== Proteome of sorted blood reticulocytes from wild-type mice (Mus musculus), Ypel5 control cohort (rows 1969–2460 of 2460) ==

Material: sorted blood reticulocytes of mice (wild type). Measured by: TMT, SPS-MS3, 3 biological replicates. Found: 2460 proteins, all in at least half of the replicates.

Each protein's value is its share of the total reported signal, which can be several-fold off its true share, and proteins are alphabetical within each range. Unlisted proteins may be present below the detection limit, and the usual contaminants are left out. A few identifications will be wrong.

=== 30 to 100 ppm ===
gene_name,protein_name
2610301B20Rik,RIKEN cDNA 2610301B20 gene
2700097O09Rik,RIKEN cDNA 2700097O09 gene
Abcb6,ATP-binding cassette sub-family B member 6
Abcg2,Broad substrate specificity ATP-binding cassette transporter ABCG2
Abhd14b,Putative protein-lysine deacylase ABHD14B
Abhd16a,Phosphatidylserine lipase ABHD16A
Abi1,Abl interactor 1
Abl2,Tyrosine-protein kinase ABL2
Acadm,"Medium-chain specific acyl-CoA dehydrogenase, mitochondrial"
Acot11,Acyl-coenzyme A thioesterase 11
Acot2,"Acyl-coenzyme A thioesterase 2, mitochondrial"
Acp2,Lysosomal acid phosphatase
Acss1,"Acetyl-coenzyme A synthetase 2-like, mitochondrial"
Actr1b,Beta-centractin
Adar,Double-stranded RNA-specific adenosine deaminase
Adprh,ADP-ribosylhydrolase ARH1
Aftph,Aftiphilin
Ak1,Adenylate kinase isoenzyme 1
Ak6,Adenylate kinase isoenzyme 6
Aldh16a1,Aldehyde dehydrogenase family 16 member A1
Aldoc,Fructose-bisphosphate aldolase C
Ankhd1,Ankyrin repeat and KH domain-containing 1
Ap3m1,AP-3 complex subunit mu-1
Ap4s1,AP-4 complex subunit sigma-1
Apaf1,Apoptotic protease-activating factor 1
Apbb1ip,Amyloid beta A4 precursor protein-binding family B member 1-interacting protein
Apoe,Apolipoprotein E
Aqp1,Aquaporin-1
Araf,Serine/threonine-protein kinase A-Raf
Arf4,ADP-ribosylation factor 4
Arhgdib,Rho GDP-dissociation inhibitor 2
Arl2,ADP-ribosylation factor-like protein 2
Armc6,Armadillo repeat-containing protein 6
Arpc4,Actin-related protein 2/3 complex subunit 4
Aspscr1,Tether containing UBX domain for GLUT4
Atg2b,Autophagy-related protein 2 homolog B
Atg4a,Cysteine protease ATG4A
Atg5,Autophagy protein 5
Atp11b,Phospholipid-transporting ATPase IF
Atp5f1e,"ATP synthase F(1) complex subunit epsilon, mitochondrial"
Atp6v1f,V-type proton ATPase subunit F
Bccip,BRCA2 and CDKN1A-interacting protein
Bloc1s3,Biogenesis of lysosome-related organelles complex 1 subunit 3
Bnip3l,BCL2/adenovirus E1B 19 kDa protein-interacting protein 3-like
Bub3,Mitotic checkpoint protein BUB3
Cab39l,Calcium-binding protein 39-like
Camk2g,Calcium/calmodulin-dependent protein kinase
Capns1,Calpain small subunit 1
Casp6,Caspase-6
Cbx3,Cbx3 protein
Ccdc25,Coiled-coil domain-containing protein 25
Cd47,Integrin-associated protein
Cda,Cytidine deaminase
Cdc26,Anaphase-promoting complex subunit CDC26
Cdc27,Cell division cycle protein 27 homolog
Cdc34,Ubiquitin-conjugating enzyme E2 R1
Cdh13,Cadherin-13
Cdkn1b,Cyclin-dependent kinase inhibitor 1B
Cdkn2c,Cyclin-dependent kinase 4 inhibitor C
Cep164,Centrosomal protein of 164 kDa
Cfap36,Cilia- and flagella-associated protein 36
Chek1,Serine/threonine-protein kinase Chk1
Chmp1a,Charged multivesicular body protein 1a
Chuk,Inhibitor of nuclear factor kappa-B kinase subunit alpha
Cntrob,Centrobin
Coa7,Cytochrome c oxidase assembly factor 7
Cog1,Conserved oligomeric Golgi complex subunit 1
Cog7,Component of oligomeric Golgi complex 7
Commd9,COMM domain-containing protein 9
Copg2,Coatomer subunit gamma-2
Coro1a,Coronin-1A
Cotl1,Coactosin-like protein
Cpt2,"Carnitine O-palmitoyltransferase 2, mitochondrial"
Cr1l,Complement component receptor 1-like protein
Crbn,Protein cereblon
Creld2,Protein disulfide isomerase Creld2
Cs,"Citrate synthase, mitochondrial"
Cstf2,Cleavage stimulation factor subunit 2
Ctbp1,C-terminal-binding protein 1
Ctps2,CTP synthase 2
Ctse,Cathepsin E
Ctu1,Cytoplasmic tRNA 2-thiolation protein 1
Cyb5r4,Cytochrome b5 reductase 4
Cyc1,"Cytochrome c1, heme protein, mitochondrial"
Dbi,Acyl-CoA-binding protein
Dcaf11,DDB1- and CUL4-associated factor 11
Dctn1,Dynactin subunit 1
Ddx39b,Spliceosome RNA helicase Ddx39b
Ddx3y,ATP-dependent RNA helicase DDX3Y
Decr1,"2,4-dienoyl-CoA reductase [(3E)-enoyl-CoA-producing], mitochondrial"
Dennd1a,DENN domain-containing protein 1A
Dhx15,ATP-dependent RNA helicase DHX15
Dicer1,Endoribonuclease Dicer
Dkc1,H/ACA ribonucleoprotein complex subunit DKC1
Dmxl2,DmX-like protein 2
Dnase2,Deoxyribonuclease-2-alpha
Dnmt1,DNA (cytosine-5)-methyltransferase 1
Dohh,Deoxyhypusine hydroxylase
Dpp9,Dipeptidyl peptidase 9
Dpysl3,Dihydropyrimidinase-related protein 3
Dus2,tRNA-dihydrouridine(20) synthase [NAD(P)+]-like
Edc3,Enhancer of mRNA-decapping protein 3
Efemp1,EGF-containing fibulin-like extracellular matrix protein 1
Eml3,Echinoderm microtubule-associated protein-like 3
Eno2,Gamma-enolase
Epb41l1,Band 4.1-like protein 1
Eppk1,Epiplakin
Ercc6l,DNA excision repair protein ERCC-6-like
Exosc2,Exosome complex component RRP4
F8a1,40-kDa huntingtin-associated protein
Fah,Fumarylacetoacetase
Fam107b,Protein FAM107B
Fam210b,"Protein FAM210B, mitochondrial"
Fam234b,Protein FAM234B
Fam98a,Protein FAM98A
Fbxo42,F-box only protein 42
Fcsk,L-fucose kinase
Fdps,Farnesyl pyrophosphate synthase
Fdxacb1,Ferredoxin-fold anticodon-binding domain-containing protein 1 homolog
Fip1l1,Pre-mRNA 3'-end-processing factor FIP1
Flot1,Flotillin-1
Flot2,Flotillin-2
Fnbp1,Formin-binding protein 1
Fus,RNA-binding protein FUS
Fyb1,FYN-binding protein 1
Gaa,Lysosomal alpha-glucosidase
Gdpgp1,GDP-D-glucose phosphorylase 1
Gemin2,Gem-associated protein 2
Get4,Golgi to ER traffic protein 4 homolog
Gfap,Glial fibrillary acidic protein
Gid4,Glucose-induced degradation protein 4 homolog
Gid8,Glucose-induced degradation protein 8 homolog
Gk,Glycerol kinase
Gm16286,Predicted gene 16286
Gnb1,Guanine nucleotide-binding protein G(I)/G(S)/G(T) subunit beta-1
Golga4,Golgin subfamily A member 4
Grhpr,Glyoxylate reductase/hydroxypyruvate reductase
H1-4,Histone H1.4
Habp4,Intracellular hyaluronan-binding protein 4
Hars2,"Histidine--tRNA ligase, mitochondrial"
Hat1,Histone acetyltransferase type B catalytic subunit
Haus8,HAUS augmin-like complex subunit 8
Hdac1,Histone deacetylase 1
Heatr6,HEAT repeat-containing protein 6
Hebp1,Heme-binding protein 1
Helz2,Helicase with zinc finger domain 2
Hemgn,Hemogen
Hgh1,Protein HGH1 homolog
Hibadh,"3-hydroxyisobutyrate dehydrogenase, mitochondrial"
Hipk1,Homeodomain-interacting protein kinase 1
Hirip3,HIRA-interacting protein 3
Hmgb1,High mobility group protein B1
Hmgcl,"Hydroxymethylglutaryl-CoA lyase, mitochondrial"
Hnrnpa0,Heterogeneous nuclear ribonucleoprotein A0
Hnrnpll,Heterogeneous nuclear ribonucleoprotein L-like
Hnrnpm,Heterogeneous nuclear ribonucleoprotein M
Hsd17b4,Peroxisomal multifunctional enzyme type 2
Hspg2,Basement membrane-specific heparan sulfate proteoglycan core protein
Htatip2,Oxidoreductase HTATIP2
Ifrd2,Interferon-related developmental regulator 2
Ikbkb,I-kappa-B kinase
Inpp5k,Inositol polyphosphate 5-phosphatase K
Ireb2,Iron-responsive element-binding protein 2
Isyna1,Inositol-3-phosphate synthase 1
Itfg2,KICSTOR complex protein ITFG2
Klc4,Kinesin light chain 4
Kpna6,Importin subunit alpha-7
Kyat1,Kynurenine--oxoglutarate transaminase 1
Lage3,EKC/KEOPS complex subunit Lage3
Ldhb,L-lactate dehydrogenase
Letm1,Mitochondrial proton/calcium exchanger protein
Limk2,LIM domain kinase 2
Llgl1,Lethal(2) giant larvae protein homolog 1
Lmbrd2,G-protein coupled receptor-associated protein LMBRD2
Lmnb1,Lamin-B1
Lnpep,Leucyl-cystinyl aminopeptidase
Lpcat3,Lysophospholipid acyltransferase 5
Lrch1,Leucine-rich repeat and calponin homology domain-containing protein 1
Lrpap1,Alpha-2-macroglobulin receptor-associated protein
Lrpprc,"Leucine-rich PPR motif-containing protein, mitochondrial"
Lsm1,U6 snRNA-associated Sm-like protein LSm1
Ltn1,E3 ubiquitin-protein ligase listerin
M6pr,Cation-dependent mannose-6-phosphate receptor
Maea,E3 ubiquitin-protein transferase MAEA
Magohb,Mago nashi protein
Manba,Beta-mannosidase
Map2k1,Dual specificity mitogen-activated protein kinase kinase 1
Marf1,Meiosis regulator and mRNA stability factor 1
Mast4,Microtubule-associated serine/threonine-protein kinase 4
Mastl,Serine/threonine-protein kinase greatwall
Mbp,Myelin basic protein
Mcm2,DNA replication licensing factor MCM2
Mcm5,DNA replication licensing factor MCM5
Mcmbp,Mini-chromosome maintenance complex-binding protein
Mdp1,Magnesium-dependent phosphatase 1
Mettl2,tRNA N(3)-cytidine methyltransferase METTL2
Mindy2,Ubiquitin carboxyl-terminal hydrolase MINDY-2
Minpp1,Multiple inositol polyphosphate phosphatase 1
Mki67,Proliferation marker protein Ki-67
Mkrn1,RING-type E3 ubiquitin transferase
Mlkl,Mixed lineage kinase domain-like protein
Mms19,MMS19 nucleotide excision repair protein homolog
Mocs3,Adenylyltransferase and sulfurtransferase MOCS3
Mpp2,MAGUK p55 subfamily member 2
Mrpl11,Large ribosomal subunit protein uL11m
Mrps27,Small ribosomal subunit protein mS27
Msra,Mitochondrial peptide methionine sulfoxide reductase
Mtarc2,Mitochondrial amidoxime reducing component 2
Mthfr,Methylenetetrahydrofolate reductase
Mtpn,Myotrophin
Mtrex,Exosome RNA helicase MTR4
Myl6,Myosin light polypeptide 6
N4bp2,NEDD4-binding protein 2
Naa30,N-alpha-acetyltransferase 30
Naxe,NAD(P)H-hydrate epimerase
Nbas,Neuroblastoma-amplified sequence
Nbr1,Next to BRCA1 gene 1 protein
Ncapd3,Condensin-2 complex subunit D3
Nck1,SH2/SH3 adapter protein Nck1
Ndor1,NADPH-dependent diflavin oxidoreductase 1
Ndrg2,Protein NDRG2
Nedd4l,HECT-type E3 ubiquitin transferase
Nefh,Neurofilament heavy polypeptide
Nek9,Serine/threonine-protein kinase Nek9
Nfx1,Transcriptional repressor NF-X1
Nipsnap2,Glioblastoma amplified sequence
Nle1,Notchless protein homolog 1
Nomo1,BOS complex subunit NOMO1
Nrbp1,Nuclear receptor-binding protein
Nsun2,RNA cytosine C(5)-methyltransferase NSUN2
Nubp2,Cytosolic Fe-S cluster assembly factor NUBP2
Nudcd3,NudC domain-containing protein 3
Nufip2,FMR1-interacting protein NUFIP2
Nup85,Nuclear pore complex protein Nup85
Osbpl1a,Oxysterol-binding protein-related protein 1
Osbpl3,Oxysterol-binding protein
Osbpl8,Oxysterol-binding protein-related protein 8
Osgep,Probable tRNA N6-adenosine threonylcarbamoyltransferase
Otud4,OTU domain-containing protein 4
Pan3,PAN2-PAN3 deadenylation complex subunit Pan3
Pank2,"Pantothenate kinase 2, mitochondrial"
Parp1,Poly [ADP-ribose] polymerase 1
Pcnt,Pericentrin
Pcx,Pyruvate carboxylase
Pcyt1b,Choline-phosphate cytidylyltransferase B
Pdcd4,Programmed cell death protein 4
Pdxp,Chronophin
Pef1,Peflin
Pex5,Peroxisomal targeting signal 1 receptor
Pfdn1,Prefoldin 1
Pgm1,Phosphoglucomutase-1
Pgm3,Phosphoacetylglucosamine mutase
Pi4k2b,Phosphatidylinositol 4-kinase type 2-beta
Pip5k1c,Phosphatidylinositol 4-phosphate 5-kinase type-1 gamma
Plec,Plectin
Pls3,Plastin-3
Poc1a,POC1 centriolar protein homolog A
Polr2m,DNA-directed RNA polymerase II subunit GRINL1A
Ppcs,Phosphopantothenate--cysteine ligase
Ppp2r2a,Serine/threonine-protein phosphatase 2A 55 kDa regulatory subunit B alpha isoform
Prkd2,Serine/threonine-protein kinase D2
Prmt3,Protein arginine N-methyltransferase 3
Prorsd1,Prolyl-tRNA synthetase associated domain-containing protein 1
Prpf8,Pre-mRNA-processing-splicing factor 8
Prrc2b,Protein PRRC2B
Psme2,Proteasome activator complex subunit 2
Q8VCE4,Uncharacterized protein C9orf40 homolog
Q91V76,Ester hydrolase C11orf54 homolog
Qtrt1,Queuine tRNA-ribosyltransferase catalytic subunit 1
R3hdm1,R3H domain-containing 1
Rab18,Ras-related protein Rab-18
Rab6a,Ras-related protein Rab-6A
Ralbp1,RalA-binding protein 1
Ranbp3,Ran-binding protein 3
Rap1b,Ras-related protein Rap-1b
Rasa1,RAS p21 protein activator 1
Rbm14,RNA-binding protein 14
Rbx1,E3 ubiquitin-protein ligase RBX1
Rc3h1,Roquin-1
Rdh11,Retinol dehydrogenase 11
Reps1,RalBP1-associated Eps domain-containing protein 1
Rnasel,2-5A-dependent ribonuclease
Rnf11,RING finger protein 11
Rnf14,E3 ubiquitin-protein ligase RNF14
Rnf167,E3 ubiquitin-protein ligase RNF167
Rnf25,E3 ubiquitin-protein ligase RNF25
Rnf31,E3 ubiquitin-protein ligase RNF31
Rps6kb2,Ribosomal protein S6 kinase beta-2
Rtn4,Reticulon-4
Safb,Scaffold attachment factor B1
Sbf1,Myotubularin-related protein 5
Scrib,Protein scribble homolog
Scyl1,N-terminal kinase-like protein
Sec31a,Protein transport protein Sec31A
Sec61a1,Protein transport protein Sec61 subunit alpha isoform 1
Seh1l,Nucleoporin SEH1
Sephs1,"Selenide, water dikinase 1"
Serinc3,Serine incorporator 3
Set,Protein SET
Sf1,Splicing factor 1
Sfpq,"Splicing factor, proline- and glutamine-rich"
Sipa1,Signal-induced proliferation-associated protein 1
Slc25a11,Mitochondrial 2-oxoglutarate/malate carrier protein
Slc25a24,Mitochondrial adenyl nucleotide antiporter SLC25A24
Slc25a37,Mitoferrin-1
Slc43a1,Large neutral amino acids transporter small subunit 3
Slirp,"SRA stem-loop-interacting RNA-binding protein, mitochondrial"
Smap,Small acidic protein
Smarca5,SWI/SNF-related matrix-associated actin-dependent regulator of chromatin subfamily A member 5
Smyd5,Protein-lysine N-trimethyltransferase SMYD5
Snf8,Vacuolar-sorting protein SNF8
Spart,Spartin
Sra1,Steroid receptor RNA activator 1
Srsf1,Serine/arginine-rich splicing factor 1
Srsf2,Serine/arginine-rich splicing factor 2
Stmn2,Stathmin-2
Strn,Striatin
Stx5,Syntaxin-5
Suox,"Sulfite oxidase, mitochondrial"
Synj2bp,Synaptojanin-2-binding protein
Tab3,TGF-beta-activated kinase 1 and MAP3K7-binding protein 3
Taok2,Serine/threonine-protein kinase TAO2
Tbc1d2b,TBC1 domain family member 2B
Tbc1d9b,TBC1 domain family member 9B
Telo2,Telomere length regulation protein TEL2 homolog
Tfip11,Tuftelin-interacting protein 11
Thtpa,Thiamine-triphosphatase
Timm44,Mitochondrial import inner membrane translocase subunit TIM44
Tmcc2,Transmembrane and coiled-coil domains protein 2
Tmed10,Transmembrane emp24 domain-containing protein 10
Tmed7,Transmembrane p24-trafficking protein 7
Tmed9,Transmembrane emp24 domain-containing protein 9
Tnfaip2,Tumor necrosis factor alpha-induced protein 2
Tor1aip2,Torsin-1A-interacting protein 2
Tpcn1,Two pore calcium channel protein 1
Tpm3-rs7,"Tropomyosin 3, related sequence 7"
Tpr,Nucleoprotein TPR
Tradd,Tumor necrosis factor receptor type 1-associated DEATH domain protein
Trappc10,Trafficking protein particle complex subunit 10
Trappc11,Trafficking protein particle complex subunit 11
Trappc3,Trafficking protein particle complex subunit 3
Tsc2,Tuberin
Tsr2,Pre-rRNA-processing protein TSR2 homolog
Tssc4,U5 small nuclear ribonucleoprotein TSSC4
Tubb6,Tubulin beta-6 chain
Txndc12,Thioredoxin domain-containing protein 12
Txndc9,Thioredoxin domain-containing protein 9
U2af2,Splicing factor U2AF 65 kDa subunit
Ube2q1,Ubiquitin-conjugating enzyme E2 Q1
Ubl7,Ubiquitin-like protein 7
Ubqln4,Ubiquilin-4
Ubxn2b,UBX domain-containing protein 2B
Unc119b,Protein unc-119 homolog B
Unk,RING finger protein unkempt homolog
Usp6nl,USP6 N-terminal-like protein
Vamp5,Vesicle-associated membrane protein 5
Vnn1,Pantetheinase
Vps13a,Intermembrane lipid transfer protein VPS13A
Vps4a,Vacuolar protein sorting-associated protein 4A
Vsir,V-type immunoglobulin domain-containing suppressor of T-cell activation
Wapl,Wings apart-like protein homolog
Washc2,WASH complex subunit 2
Wdr12,Ribosome biogenesis protein WDR12
Wdr48,WD repeat-containing protein 48
Wdr53,WD repeat-containing protein 53
Wdr55,WD repeat-containing protein 55
Zfand1,AN1-type zinc finger protein 1
Zfyve19,Abscission/NoCut checkpoint regulator
Znf706,Zinc finger protein 706
Zwilch,Protein zwilch homolog

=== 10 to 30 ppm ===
symbol,protein
Actl6a,Actin-like protein 6A
AK157302,cDNA sequence AK157302
Ankrd44,Serine/threonine-protein phosphatase 6 regulatory ankyrin repeat subunit B
Ap3s1,AP-3 complex subunit sigma-1
Apobec3,DNA dC->dU-editing enzyme APOBEC-3
Arhgef2,Guanine nucleotide exchange factor H1
Arpc1b,Actin-related protein 2/3 complex subunit
Atp8a1,Phospholipid-transporting ATPase
Bax,Apoptosis regulator BAX
Bcl2l13,Bcl-2-like protein 13
Camsap1,Calmodulin-regulated spectrin-associated protein 1
Capn5,Calpain-5
Ccdc47,PAT complex subunit CCDC47
Cep97,Centrosomal protein of 97 kDa
Ciapin1,Anamorsin
Clcn3,Chloride channel protein
Cmas,CMP-N-acetylneuraminic acid synthase
Cnot7,CCR4-NOT transcription complex subunit 7
Cog2,Conserved oligomeric Golgi complex subunit 2
Cps1,"Carbamoyl-phosphate synthase [ammonia], mitochondrial"
Csnk2a2,Casein kinase II subunit alpha'
Dars2,"Aspartate--tRNA ligase, mitochondrial"
Dcp1b,DCP1 decapping enzyme homolog b (S. cerevisiae)
Ddhd2,Triacylglycerol hydrolase DDHD2
Dnajb11,DnaJ homolog subfamily B member 11
Dnajc17,DnaJ homolog subfamily C member 17
Dnajc6,Auxilin
Eif4enif1,Eukaryotic translation initiation factor 4E transporter
Emc4,ER membrane protein complex subunit 4
Evi5,Ecotropic viral integration site 5 protein
Fam136a,Protein FAM136A
Fam50a,Protein FAM50A
Gfm1,"Elongation factor G, mitochondrial"
Git1,ARF GTPase-activating protein GIT1
Gm10320,Predicted pseudogene 10320
Gm20521,Predicted gene 20521
Grb10,Growth factor receptor-bound protein 10
Gyg,Glycogenin
Gypa,Glycophorin-A
H2ac7,Histone H2A type 1-D
Hspa2,Heat shock-related 70 kDa protein 2
Iap,IgE-binding protein
Ift25,Intraflagellar transport protein 25 homolog
Ina,Alpha-internexin
Kif2c,Kinesin-like protein KIF2C
Kng1,Bradykinin
Ltbp1,Latent-transforming growth factor beta-binding protein 1
Mapk1,Mitogen-activated protein kinase 1
Mblac1,Metallo-beta-lactamase domain-containing protein 1
Miga2,Mitoguardin 2
Mtmr1,"Phosphatidylinositol-3,5-bisphosphate 3-phosphatase"
Nat10,RNA cytidine acetyltransferase
Natd1,Protein NATD1
Ncapg2,Condensin-2 complex subunit G2
Ncf1,Neutrophil cytosol factor 1
Nckipsd,NCK-interacting protein with SH3 domain
Nefm,160 kDa neurofilament protein
Nfkb1,Nuclear factor NF-kappa-B p105 subunit
Nfkb2,Nuclear factor NF-kappa-B p100 subunit
Ntan1,Protein N-terminal asparagine amidohydrolase
Otud7b,OTU domain-containing protein 7B
Oxnad1,Oxidoreductase NAD-binding domain-containing protein 1
Pcna,Proliferating cell nuclear antigen
Pelo,Protein pelota homolog
Pex19,Peroxisomal biogenesis factor 19
Pgrmc2,Membrane-associated progesterone receptor component 2
Pgs1,"CDP-diacylglycerol--glycerol-3-phosphate 3-phosphatidyltransferase, mitochondrial"
Phactr4,Phosphatase and actin regulator 4
Pkig,cAMP-dependent protein kinase inhibitor gamma
Plek,Pleckstrin
Pofut1,GDP-fucose protein O-fucosyltransferase 1
Ppp1r11,E3 ubiquitin-protein ligase PPP1R11
Ppp4c,Serine/threonine-protein phosphatase 4 catalytic subunit
Prune1,Exopolyphosphatase PRUNE1
Ptbp3,Polypyrimidine tract-binding protein 3
Ptk2,Non-specific protein-tyrosine kinase
Puf60,Poly(U)-binding-splicing factor PUF60
Pum2,Pumilio homolog 2
Q9CWU4,UPF0690 protein C1orf52 homolog
Q9CX63,Protein IL-40
R3hcc1l,Coiled-coil domain-containing protein R3HCC1L
Rab4a,Ras-related protein Rab-4A
Rab4b,Ras-related protein Rab-4B
Rabgef1,Rab5 GDP/GTP exchange factor
Ralgapa2,Ral GTPase-activating protein subunit alpha-2
Rcn3,Reticulocalbin-3
Rnf126,E3 ubiquitin-protein ligase RNF126
Rpap1,RNA polymerase II-associated protein 1
Sec13,Protein SEC13 homolog
Sec24a,Protein transport protein Sec24A
Sh3bp1,SH3 domain-binding protein 1
Slc16a1,Monocarboxylate transporter 1
Slc25a4,ADP/ATP translocase 1
Slc30a1,Proton-coupled zinc antiporter SLC30A1
Slc7a5,Large neutral amino acids transporter small subunit 1
Smox,Spermine oxidase
Snrnp200,U5 small nuclear ribonucleoprotein 200 kDa helicase
Snrpn,Small nuclear ribonucleoprotein-associated protein N
Sqstm1,Sequestosome-1
Ssr3,Translocon-associated protein subunit gamma
Tdrd3,Tudor domain-containing protein 3
Tecpr2,Tectonin beta-propeller repeat-containing 2
Tgfbrap1,Transforming growth factor-beta receptor-associated protein 1
Them6,Protein THEM6
Tm9sf2,Transmembrane 9 superfamily member 2
Tom1,Target of Myb protein 1
Trim21,E3 ubiquitin-protein ligase TRIM21
Trmt44,Probable tRNA (uracil-O(2)-)-methyltransferase
Trp53rka,Non-specific serine/threonine protein kinase
Tsc22d2,TSC22 domain family protein 2
Tubgcp5,Gamma-tubulin complex component 5
Twf1,Twinfilin-1
U2surp,U2 snRNP-associated SURP motif-containing protein
Ublcp1,Ubiquitin-like domain-containing CTD phosphatase 1
Vps13d,Vacuolar protein sorting 13D
Vps41,Vacuolar protein sorting-associated protein 41 homolog
Vti1a,Vesicle transport through interaction with t-SNAREs homolog 1A
Wipf1,WAS/WASL-interacting protein family member 1
Xpnpep3,Xaa-Pro aminopeptidase 3
Ythdf2,YTH domain-containing family protein 2
Zc3h7b,Zinc finger CCCH type-containing 7B

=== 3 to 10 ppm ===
gene_name,name
Sf3b2,Splicing factor 3B subunit 2